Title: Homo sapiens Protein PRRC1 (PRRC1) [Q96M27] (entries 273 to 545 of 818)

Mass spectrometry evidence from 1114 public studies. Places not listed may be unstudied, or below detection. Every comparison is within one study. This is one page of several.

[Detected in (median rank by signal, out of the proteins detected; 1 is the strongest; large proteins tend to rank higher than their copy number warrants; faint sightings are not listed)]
• NCI-H1650 cells [rank 1300 of 3300 (1 study)]
• CD3+ T cells [rank 1300 of 3100 (1 study)]
• gastric cancer cell lines [rank 2000 of 7500 (1 study)]
• bone marrow mesenchymal stromal cells [rank 1600 of 4800 (2 studies, 1100 to 2100)]
• midbrain organoids [rank 1500 of 4400 (2 studies, 1300 to 1700)]
• HaCaT cells (Homo sapiens with Human alphaherpesvirus 1) [rank 1700 of 5800 (1 study)]
• mural thrombus [rank 960 of 1700 (1 study)]
• MD55A3 cells [rank 2000 of 7700 (1 study)]
• SUM159PT cells [rank 1700 of 5600 (5 studies, 1400 to 3300)]
• SK-N-SH cells (Homo sapiens with Severe acute respiratory syndrome coronavirus 2) [rank 1600 of 4600 (1 study)]
• H4 cells [rank 1700 of 5100 (1 study)]
• iPSC-derived astrocytes (Homo sapiens with JC polyomavirus) [rank 2000 of 7600 (1 study)]
• prostate [rank 1200 of 2500 (3 studies, 610 to 1300)]
• breast [rank 1900 of 6600 (2 studies, 1800 to 2000)]
• iPSC-derived astrocytes [rank 1900 of 6800 (4 studies, 520 to 3800)]
• thyroid [rank 1000 of 1900 (1 study)]
• bronchial epithelial cells (Homo sapiens with Severe acute respiratory syndrome coronavirus 2) [rank 1700 of 5400 (1 study)]
• HFFF-TERT fibroblasts (Homo sapiens with Human betaherpesvirus 5) [rank 1900 of 7000 (2 studies, 1900 to 2000)]
• H1792 cells [rank 1300 of 2900 (1 study)]
• lung endothelial cells [rank 2200 of 8500 (1 study)]
• glioma stem cells [rank 2000 of 7000 (3 studies, 2000 to 2300)]
• keratinocytes [rank 1500 of 4000 (5 studies, 780 to 1800)]
• Ramos cells [rank 1800 of 5500 (4 studies, 1500 to 2700)]
• iPSC-derived cardiomyocyte differentiation culture [rank 1600 of 4400 (1 study)]
• HK-2 cells (Homo sapiens with Severe acute respiratory syndrome coronavirus 2) [rank 1600 of 4300 (1 study)]
• HFF-1 cells [rank 1600 of 4700 (4 studies, 860 to 1700)]
• NCI-H1568 cells [rank 2000 of 7200 (1 study)]
• amnion [rank 1100 of 2100 (1 study)]
• mobilized peripheral blood CD34+ cells [rank 2200 of 8300 (1 study)]
• N/TERT keratinocytes [rank 1600 of 4700 (1 study)]
• A2780 cells [rank 2000 of 7300 (3 studies, 1000 to 2600)]
• liver spheroids [rank 1500 of 3700 (2 studies, 1000 to 1900)]
• K562 cells [rank 1900 of 6100 (21 studies, middle half 1800 to 2200)]
• aortic smooth muscle cells [rank 1700 of 5300 (1 study)]
• U2OS cells [rank 1700 of 5000 (19 studies, middle half 1400 to 2000)]
• cultured adipocytes [rank 1900 of 6000 (1 study)]
• tear fluid [rank 1300 of 3000 (5 studies, 1100 to 1500)]
• prostate cancer cells [rank 2200 of 8400 (2 studies, 1400 to 3000)]
• ME-1 cells [rank 1800 of 5800 (1 study)]
• epidermis of skin equivalent [rank 1500 of 3700 (1 study)]
• NCI-H1975 cells [rank 1800 of 5500 (2 studies, 1500 to 2100)]
• HAP1 cells [rank 2000 of 7100 (11 studies, middle half 1800 to 3100)]
• LPS141 cells [rank 2000 of 6600 (1 study)]
• regulatory T cells [rank 1300 of 3100 (1 study)]
• SeAx cells [rank 1400 of 3500 (1 study)]
• MOLM-13 cells [rank 2100 of 7600 (2 studies, 1500 to 2700)]
• blastocyst [rank 1800 of 5800 (1 study)]
• H1299 cells [rank 2100 of 7300 (3 studies, 2000 to 2500)]
• SK-MEL-2 cells [rank 2000 of 6600 (1 study)]
• skin-derived mast cells [rank 1600 of 4100 (1 study)]
• HMEC-1 cells [rank 1400 of 3300 (1 study)]
• OV81.2 cells [rank 2100 of 7200 (1 study)]
• SW620 cells [rank 2000 of 6500 (5 studies, 1500 to 2900)]
• transplanted colon organoids [rank 1700 of 4700 (1 study)]
• DU145 cells [rank 1900 of 6200 (2 studies, 1400 to 2500)]
• kidney endothelial cells [rank 2300 of 8500 (1 study)]
• OE33 cells [rank 1800 of 5500 (1 study)]
• myotubes [rank 1200 of 2500 (3 studies, 940 to 1600)]
• A431 cells [rank 2200 of 7900 (3 studies, 1100 to 2800)]
• distal colon [rank 980 of 1600 (1 study)]
• proximal colon [rank 970 of 1600 (1 study)]
• bronchial epithelial cells [rank 1500 of 3600 (2 studies, 1000 to 2000)]
• urinary bladder [rank 1700 of 4600 (1 study)]
• OCI cells [rank 1300 of 2900 (1 study)]
• Caki-1 cells [rank 1200 of 2200 (1 study)]
• duodenum [rank 960 of 1500 (1 study)]
• C3A cells [rank 1500 of 3400 (1 study)]
• embryonic stem cells [rank 2100 of 7100 (6 studies, 1200 to 3900)]
• platelets [rank 1500 of 3500 (3 studies, 490 to 1600)]
• HT-29 cells [rank 2200 of 7500 (5 studies, 1600 to 3200)]
• MelJuSo cells [rank 2000 of 6700 (1 study)]
• bronchial epithelial cells (Homo sapiens with Severe acute respiratory syndrome-related coronavirus) [rank 1800 of 5400 (1 study)]
• monocyte-derived macrophages [rank 1800 of 5000 (8 studies, middle half 1600 to 1900)]
• stem cell-derived cerebral organoids [rank 1900 of 5600 (1 study)]
• EGI-1 cells [rank 1900 of 5800 (1 study)]
• Huh7 cells (Homo sapiens with Dengue virus) [rank 1100 of 1800 (1 study)]
• coronary artery endothelial cells [rank 1600 of 3900 (4 studies, 930 to 1800)]
• AML cells [rank 1900 of 5800 (4 studies, 1400 to 3000)]
• BT-474 cells [rank 1900 of 5800 (4 studies, 1200 to 2700)]
• monocyte-derived mature dendritic cells (Homo sapiens with Human alphaherpesvirus 1) [rank 1600 of 3900 (1 study)]
• A-498 cells [rank 1800 of 5300 (2 studies, 1400 to 2200)]
• monocytes [rank 1400 of 3000 (3 studies, 1200 to 1900)]
• TT cells [rank 2300 of 8100 (1 study)]
• foreskin fibroblasts [rank 1400 of 3000 (3 studies, 1000 to 1700)]
• THP-1 macrophages [rank 1800 of 4800 (8 studies, middle half 1300 to 2200)]
• A549 cells (Homo sapiens with Influenza A virus) [rank 2100 of 7100 (4 studies, 1900 to 2800)]
• C-28/I2 cells [rank 1600 of 3800 (1 study)]
• Mast97 cells [rank 2400 of 8700 (1 study)]
• peripheral blood leukemia cells [rank 1900 of 5600 (3 studies, 1500 to 2100)]
• AML blasts [rank 1900 of 5800 (2 studies, 1900 to 2000)]
• THP-1 cells (Homo sapiens with Semliki Forest virus) [rank 1800 of 4900 (1 study)]
• SCaBER cells [rank 1900 of 5400 (1 study)]
• monocyte-derived mature dendritic cells [rank 1600 of 3900 (1 study)]
• SW48 cells [rank 1500 of 3400 (1 study)]
• WPMY-1 cells [rank 1400 of 3100 (1 study)]
• mature monocyte-derived dendritic cells [rank 1600 of 3800 (1 study)]
• A549-ACE2 cells (Homo sapiens with Severe acute respiratory syndrome coronavirus 2) [rank 1900 of 5700 (3 studies, 1200 to 2700)]
• GSC456 glioblastoma stem cells [rank 2200 of 7000 (1 study)]
• Huh-7 Lunet cells [rank 1300 of 2700 (1 study)]
• HEK293 cells [rank 2000 of 6000 (44 studies, middle half 1600 to 2400)]
• NCI-H838 cells [rank 1500 of 3100 (1 study)]
• VCaP cells [rank 2100 of 6300 (2 studies, 1700 to 2400)]
• lung microvascular endothelial cells [rank 1800 of 4600 (1 study)]
• cortical plate [rank 1300 of 2600 (1 study)]
• liver [rank 1800 of 4800 (17 studies, middle half 1600 to 2600)]
• HCT116 cells [rank 1900 of 5400 (32 studies, middle half 1700 to 2400)]
• iPSC-derived cardiomyocytes [rank 2000 of 6100 (6 studies, 750 to 2900)]
• terminal ileum [rank 1000 of 1500 (1 study)]
• brainstem organoids [rank 1400 of 3000 (1 study)]
• OCI-AML2 cells [rank 1700 of 4400 (2 studies, 950 to 2500)]
• synovial fibroblasts [rank 1700 of 4100 (2 studies, 1200 to 2200)]
• circulating osteoprogenitor cells [rank 1400 of 2900 (1 study)]
• MAST109 cells [rank 2500 of 8700 (1 study)]
• iPSC-derived macrophages [rank 1900 of 5300 (3 studies, 1500 to 2200)]
• aortic valve [rank 1600 of 3800 (1 study)]
• 1BR3-hTERT cells [rank 2300 of 7400 (1 study)]
• colon [rank 1700 of 4300 (6 studies, 150 to 2400)]
• BE(2)-C cells [rank 2300 of 7400 (1 study)]
• KCNR cells [rank 2500 of 8700 (1 study)]
• skeletal muscle myotubes [rank 1600 of 3400 (2 studies, 1300 to 1800)]
• induced pluripotent stem cells [rank 2300 of 7300 (17 studies, middle half 1700 to 2600)]
• colorectal adenoma [rank 2100 of 6300 (2 studies, 1700 to 2500)]
• ovarian clear cell carcinoma cells [rank 2100 of 6100 (1 study)]
• neural stem cells [rank 2500 of 8400 (2 studies, 2000 to 2900)]
• proximal tubular epithelial cells [rank 2100 of 6400 (1 study)]
• AMO-1 cells [rank 1700 of 3900 (2 studies, 1500 to 1900)]
• CFPAC-1 cells [rank 1200 of 2100 (1 study)]
• glioblastoma stem cells [rank 1600 of 3400 (1 study)]
• medulloblastoma [rank 2400 of 7700 (2 studies, 2100 to 2700)]
• SK-N-BE(2) cells [rank 2200 of 6600 (2 studies, 1200 to 3200)]
• RT-112 cells [rank 1400 of 2600 (1 study)]
• granulosa cells [rank 1800 of 4600 (3 studies, 1600 to 2000)]
• HFFF-TERT fibroblasts (Homo sapiens with human cytomegalovirus) [rank 2100 of 5800 (1 study)]
• fibroblastic foci [rank 1400 of 2700 (1 study)]
• Huh7 cells (Homo sapiens with Zika virus) [rank 1200 of 1800 (1 study)]
• Huh7 xenograft tumor (Homo sapiens with Mus musculus) [rank 1800 of 4400 (1 study)]
• MDA-MB-231 cells [rank 1900 of 4900 (30 studies, middle half 1600 to 2500)]
• SGBS preadipocytes [rank 1400 of 2600 (1 study)]
• colorectal cancer organoids [rank 2200 of 6300 (2 studies, 1600 to 2800)]
• RKO cells [rank 2000 of 5200 (9 studies, middle half 1400 to 2300)]
• thyroid gland [rank 1800 of 4100 (2 studies, 1200 to 2300)]
• mesenchymal stem cells [rank 1900 of 4800 (4 studies, 1100 to 2700)]
• BT40 cells [rank 1900 of 4600 (1 study)]
• Huh7 cells (Homo sapiens with Poliovirus) [rank 1200 of 1800 (1 study)]
• neuroepithelial stem cells [rank 1600 of 3200 (1 study)]
• peripheral blood mononuclear cells [rank 2200 of 6100 (4 studies, 2100 to 2400)]
• esophagus [rank 1900 of 4700 (2 studies, 1700 to 2100)]
• HSMM-C3 cells [rank 1800 of 4100 (1 study)]
• OECM-1 cells [rank 2300 of 6700 (1 study)]
• Hs 766T cells [rank 1300 of 2100 (1 study)]
• carotid artery [rank 1300 of 2200 (1 study)]
• differentiated neurons [rank 1600 of 3200 (1 study)]
• RPMI-8226 cells [rank 2200 of 6200 (2 studies, 1700 to 2700)]
• RC-K8 cells [rank 2500 of 7800 (1 study)]
• bladder cancer cell lines [rank 1900 of 4900 (1 study)]
• iPSC-derived retinal pigment epithelium [rank 2400 of 7600 (1 study)]
• trophectoderm stem cells [rank 1500 of 3000 (1 study)]
• B-ALL cells [rank 1200 of 1800 (1 study)]
• MDA-MB-468 cells [rank 2200 of 6200 (4 studies, 1900 to 3000)]
• A549 cells (Homo sapiens with Severe acute respiratory syndrome coronavirus 2) [rank 1800 of 4100 (4 studies, 990 to 2100)]
• HEK293 Flp-In cells [rank 2600 of 8400 (1 study)]
• Kasumi-1 cells [rank 1900 of 4500 (2 studies, 1200 to 2600)]
• placental villi [rank 1600 of 3200 (1 study)]
• diffuse intrinsic pontine glioma cells [rank 1400 of 2600 (1 study)]
• cardiac organoids [rank 2000 of 5200 (2 studies, 1700 to 2400)]
• QBI-293 cells [rank 2400 of 7000 (1 study)]
• skull [rank 1600 of 3300 (1 study)]
• HEK293T cells [rank 2100 of 5600 (38 studies, middle half 1700 to 2500)]
• THP-1 cells [rank 2100 of 5500 (14 studies, middle half 1600 to 2500)]
• lentoid bodies [rank 2700 of 8700 (1 study)]
• GAMG cells [rank 2400 of 7000 (2 studies, 1100 to 3700)]
• umbilical cord blood [rank 1300 of 2200 (1 study)]
• TIG-3 cells [rank 2400 of 6700 (1 study)]
• A673 cells [rank 2200 of 5900 (2 studies, 1300 to 3100)]
• SH-SY5Y cells [rank 2500 of 7500 (11 studies, middle half 2300 to 2800)]
• subcutaneous adipose tissue [rank 2000 of 4800 (2 studies, 1800 to 2200)]
• nasal epithelium ALI culture (Homo sapiens with Severe acute respiratory syndrome coronavirus 2) [rank 1900 of 4300 (1 study)]
• BT12 cells [rank 1400 of 2400 (1 study)]
• endothelial cells [rank 1900 of 4300 (1 study)]
• colon mucosa [rank 1800 of 3700 (4 studies, 1300 to 3000)]
• A375 cells [rank 2300 of 6000 (12 studies, middle half 1600 to 2900)]
• hESC-derived organoids [rank 2500 of 7200 (1 study)]
• tumor pericytes [rank 2200 of 5600 (1 study)]
• A549-ACE2 cells [rank 2200 of 5700 (3 studies, 1200 to 2900)]
• thoracic aorta [rank 2400 of 6800 (1 study)]
• A549 cells (Homo sapiens with Simian adenovirus Y25 with Severe acute respiratory syndrome coronavirus 2) [rank 2300 of 6400 (1 study)]
• NALM-6 cells [rank 2700 of 8100 (1 study)]
• LP-1 cells [rank 2700 of 8100 (1 study)]
• patient-derived glioblastoma cells [rank 1900 of 4100 (1 study)]
• brain [rank 2300 of 6300 (1 study)]
• NCI-H23 cells [rank 2300 of 6100 (2 studies, 1700 to 2900)]
• U937 cells [rank 2200 of 5400 (6 studies, 1000 to 2600)]
• UM-UC-3 cells [rank 1600 of 3100 (1 study)]
• HepaRG cells [rank 1400 of 2200 (3 studies)]
• nasal epithelium ALI culture [rank 1900 of 4300 (1 study)]
• medulloblastoma tumor [rank 2700 of 8300 (1 study)]
• SU.86.86 cells [rank 2600 of 7900 (1 study)]
• kidney tubulointerstitium [rank 2500 of 6800 (1 study)]
• paraganglioma [rank 1800 of 3500 (1 study)]
• amniotic fluid cells [rank 1600 of 2700 (1 study)]
• LN-229 cells [rank 1600 of 2900 (1 study)]
• peripheral blood AML blasts [rank 2200 of 5500 (1 study)]
• iPSC-derived neural cells [rank 2700 of 8300 (1 study)]
• LNCaP-abl cells [rank 1300 of 1900 (1 study)]
• microglia [rank 2600 of 7200 (1 study)]
• tumor [rank 2400 of 6200 (1 study)]
• soleus muscle [rank 2100 of 4700 (2 studies, 1700 to 2400)]
• CD34+ bone marrow cells [rank 1900 of 4100 (1 study)]
• tumor-associated macrophages [rank 2100 of 4700 (2 studies, 1800 to 2300)]
• HK-2 cells [rank 2100 of 4600 (2 studies, 1800 to 2300)]
• LM3 cells [rank 2200 of 5300 (1 study)]
• SK-HEP-1 cells [rank 1800 of 3600 (1 study)]
• HPAF-II cells [rank 1800 of 3400 (2 studies, 1100 to 2500)]
• OVSAHO cells [rank 2200 of 5000 (1 study)]
• EOL-1 cells [rank 2400 of 5900 (1 study)]
• HBEC3-KT cells [rank 2100 of 4600 (1 study)]
• iPSC-derived myoblasts [rank 2300 of 5700 (1 study)]
• SK-OV-3 cells [rank 2000 of 4400 (4 studies, 1400 to 2800)]
• ventricular zone [rank 1600 of 2600 (1 study)]
• SF188 cells [rank 1600 of 2800 (1 study)]
• OV231 cells [rank 2600 of 7200 (1 study)]
• ChiPS4 cells [rank 1900 of 3900 (1 study)]
• pancreatic ductal adenocarcinoma xenograft (Homo sapiens with Mus musculus) [rank 1600 of 2800 (1 study)]
• SKM-1 cells [rank 2400 of 6000 (1 study)]
• MIA PaCa-2 cells [rank 2500 of 6100 (8 studies, middle half 2200 to 2800)]
• placenta [rank 1600 of 2500 (1 study)]
• OCI-AML5 cells [rank 2400 of 5900 (1 study)]
• HEK293T cells (Homo sapiens with Severe acute respiratory syndrome coronavirus 2) [rank 2300 of 5200 (1 study)]
• THP-1 macrophages (Homo sapiens with Vaccinia virus) [rank 2700 of 7200 (1 study)]
• nasal mucosa [rank 2000 of 4000 (1 study)]
• JeKo-1 cells [rank 2400 of 5500 (1 study)]
• lung adenocarcinoma cells [rank 2700 of 7100 (2 studies, 2100 to 3200)]
• A1847 cells [rank 2100 of 4400 (1 study)]
• OPM-2 cells [rank 2900 of 8100 (1 study)]
• induced neurons [rank 2600 of 6700 (4 studies, 950 to 4100)]
• OE19 cells [rank 1800 of 3200 (1 study)]
• N/TERT-1 keratinocytes [rank 2700 of 6900 (1 study)]
• mitral valve [rank 1800 of 3000 (1 study)]
• SCC13 cells [rank 2100 of 4400 (1 study)]
• liver metastasis [rank 2700 of 7000 (1 study)]
• 786-O cells [rank 1500 of 2200 (1 study)]
• brain organoids (Homo sapiens with Oropouche virus) [rank 2400 of 5200 (1 study)]
• SIG-M5 cells [rank 2500 of 5800 (1 study)]
• ERα-CALUX cells [rank 2200 of 4700 (1 study)]
• OVCAR-8 cells [rank 2600 of 6300 (2 studies, 2300 to 2900)]
• stem cell-derived cardiomyocyte aggregates [rank 2100 of 4000 (1 study)]
• lymphoblastoid cells [rank 2000 of 3600 (2 studies, 1600 to 2300)]
• A375R cells [rank 2500 of 5600 (1 study)]
• A549 cells (Homo sapiens with Human adenovirus C serotype 5) [rank 2500 of 5600 (1 study)]
• skin [rank 2100 of 4100 (6 studies, 1200 to 3300)]
• HT-1080 cells [rank 2300 of 5000 (5 studies, 1600 to 3700)]
• podocytes [rank 1700 of 2700 (2 studies, 1400 to 2000)]
• kidney cortex [rank 2300 of 4600 (2 studies, 2200 to 2400)]
• placental villi (Homo sapiens with Zika virus) [rank 1900 of 3200 (1 study)]
• adipose tissue mast cells [rank 1800 of 3000 (1 study)]
• gingival crevicular fluid (Homo sapiens with microbial community) [rank 1700 of 2500 (1 study)]
• epithelium overlying fibroblastic foci [rank 1700 of 2500 (1 study)]
• MKL-1 cells (Homo sapiens with Merkel cell polyomavirus) [rank 2100 of 3900 (1 study)]
• Capan-2 cells [rank 2000 of 3600 (2 studies, 1300 to 2700)]
• SUP-T1 cells [rank 1700 of 2700 (2 studies, 1500 to 2000)]
• hepatocyte spheroids [rank 1900 of 3200 (3 studies, 1300 to 1900)]
• low-density neutrophils [rank 1900 of 3200 (1 study)]
• H1975 cells [rank 1800 of 3000 (1 study)]
• ECRF24 cells [rank 1900 of 3300 (1 study)]
• myospheres [rank 1700 of 2500 (1 study)]
• MCF7 and T47D cells [rank 2900 of 7400 (1 study)]
• peripheral blood leukocytes [rank 2200 of 4100 (1 study)]
• LUHMES cells [rank 2400 of 4700 (2 studies, 1800 to 2900)]
• T cells [rank 2200 of 4000 (5 studies, 890 to 2900)]
• MKN45 cells [rank 1700 of 2400 (1 study)]
• adrenal gland [rank 2700 of 6300 (3 studies, 1500 to 3700)]
• T-REx-293 cells [rank 2900 of 7100 (2 studies, 2400 to 3400)]
• hCMEC/D3 cells [rank 2600 of 5500 (2 studies, 1500 to 3700)]